== Danio rerio UPF0696 protein C11orf68 homolog (P5436) ==

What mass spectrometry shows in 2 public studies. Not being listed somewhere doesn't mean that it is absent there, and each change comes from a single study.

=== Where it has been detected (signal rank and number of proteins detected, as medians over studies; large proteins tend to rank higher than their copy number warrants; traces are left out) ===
  embryo | #4300 of 7700 (1 study)

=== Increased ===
  day 28 (late stationary phase) vs day 4 (early exponential phase), in zebrafish PAC2 embryonic cell line cultured cells: 2× (n=3)
  day 18 (early stationary phase) vs day 7 (mid-exponential phase), in zebrafish PAC2 embryonic cell line cultured cells: 1.9× (n=3)